## Kidney lipids in Fads2 knockout versus wild-type mice (positive-mode lipidomics)

Kidneys from young adult male C57BL/6J mice lacking Fads2 were compared with those of wild-type mice by reversed-phase LC-MS/MS in positive ion mode, with lipids annotated in MS-DIAL. Fads2 encodes delta-6 desaturase, which catalyses the first step in converting dietary linoleic (18:2) and alpha-linolenic (18:3) acids into long, highly unsaturated fatty acids such as arachidonic acid (20:4) and docosahexaenoic acid (22:6). Names such as 'PI 38:2' give only the summed chain length and double bonds when the individual chains were not resolved.

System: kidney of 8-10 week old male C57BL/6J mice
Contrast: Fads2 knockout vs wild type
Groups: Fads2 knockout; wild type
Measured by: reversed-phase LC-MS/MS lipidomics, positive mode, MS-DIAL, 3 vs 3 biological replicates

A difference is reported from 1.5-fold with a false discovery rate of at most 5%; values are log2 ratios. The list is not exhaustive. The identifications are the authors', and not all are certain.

Of 738 compounds tested, 42 were higher and 50 lower in “Fads2 knockout” than in “wild type”.

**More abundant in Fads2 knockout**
compound	log2 ratio	replicates agreeing
PI 38:2	+2.2	3/3
PE P-16:0/20:5	+2.0	3/3
PI 36:5	+1.9	3/3
PI 40:5	+1.9	3/3
PE 16:0_20:5	+1.8	3/3
PI 36:2	+1.7	3/3
PE 18:0_20:5	+1.7	3/3
PE P-16:0/20:3	+1.7	3/3
PS 34:2	+1.7	3/3
PE 16:1_18:2	+1.7	3/3
PE 37:5	+1.6	3/3
PE 36:6	+1.6	3/3
SHexCer 18:1;O2/15:0;O	+1.5	3/3
PI 38:5	+1.5	3/3
PC 18:2_20:5	+1.5	3/3
LPE 20:5	+1.4	3/3
PE 18:1_20:5	+1.4	3/3
PE 18:2_18:2	+1.4	3/3
CAR 20:5	+1.4	3/3
PS 18:0_20:5	+1.4	3/3
PS 18:0_18:2	+1.3	3/3
PE 18:1_18:2	+1.3	3/3
PE P-16:0/18:2	+1.2	3/3
PE 36:5	+1.2	3/3
PE P-18:0/20:5	+1.2	3/3
PC 42:5	+1.2	3/3
PE 38:3	+1.2	3/3
PC O-42:11	+1.1	3/3
PE 16:0_18:2	+1.0	3/3
PC O-34:3	+1.0	3/3
PE 18:0_18:2	+1.0	3/3
PE P-18:0/18:2	+1.0	3/3
PC 18:2_18:2	+1.0	3/3
PI 34:2	+0.9	3/3
PE P-18:1/22:5	+0.9	3/3
PI 36:1	+0.9	3/3
PE 18:0_20:2	+0.9	3/3
PC 38:7	+0.8	3/3
PC 18:2_20:2	+0.8	3/3
PC O-34:2	+0.7	3/3
PC O-38:5	+0.7	3/3
PC 16:0_20:5	+0.7	3/3

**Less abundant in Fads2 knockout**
compound	log2 ratio	replicates agreeing
PC 18:0_20:3	-3.7	3/3
CE 22:4	-3.5	3/3
DG 20:3_22:6	-3.4	3/3
CE 20:4	-3.3	3/3
LPC 20:4	-2.8	3/3
PC 39:3	-2.7	3/3
LPC 20:3	-2.7	3/3
DG 16:0_20:4	-2.6	3/3
PC 18:0_20:4	-2.3	3/3
PC 44:5	-2.3	3/3
PC 40:4	-2.2	3/3
DG 18:2_20:4	-2.2	3/3
PC 16:0_20:4	-2.1	3/3
CE 20:3	-2.0	3/3
PC 22:1_20:4	-1.9	3/3
PE P-16:0/22:4	-1.9	3/3
PC O-36:4	-1.9	3/3
PC 38:4	-1.8	3/3
PE 18:0_20:3	-1.8	3/3
PI 38:3	-1.8	3/3
PE P-20:0/20:4	-1.8	3/3
PE P-18:0/20:4	-1.7	3/3
PE O-40:8	-1.7	3/3
PE P-19:0/20:4	-1.6	3/3
TG 18:0_20:4_22:6	-1.6	3/3
DG 18:0_20:3	-1.6	3/3
PC 44:4	-1.6	3/3
PC 43:9	-1.5	3/3
DG 18:0_20:4	-1.5	3/3
PE P-17:0/20:4	-1.5	3/3
LPE 20:4	-1.5	3/3
PS 37:4	-1.4	3/3
CL 36:4_38:5	-1.4	3/3
DG 18:1_22:6	-1.4	3/3
CAR 20:4	-1.3	3/3
PS 18:0_20:4	-1.3	3/3
PE P-16:0/20:4	-1.3	3/3
PC O-36:5	-1.3	3/3
PC 37:4	-1.2	3/3
PS 42:10	-1.1	3/3
PE 16:0_20:4	-1.1	3/3
PS 16:0_20:4	-1.1	3/3
PS 38:3	-1.1	3/3
DG 16:0_18:0	-1.1	3/3
PE 18:1_20:4	-1.0	3/3
CL 38:4_38:5	-0.9	3/3
PI 36:4	-0.9	3/3
PE 18:0_20:4	-0.9	3/3
PE 39:4	-0.8	3/3
PE 17:0_20:4	-0.8	3/3

The largest losses are in species carrying 20:3, 20:4 or 22:4 chains, including PC 18:0_20:3, cholesteryl esters of 22:4 and 20:4, and lysophosphatidylcholines of 20:4 and 20:3. Several linoleate-containing species, such as PE 18:2_18:2 and PE 16:1_18:2, rise. Several 20:5-containing phospholipids also increase, which is less expected from loss of this enzyme; double-bond positions are not resolved, so these may be non-standard isomers made by other desaturases.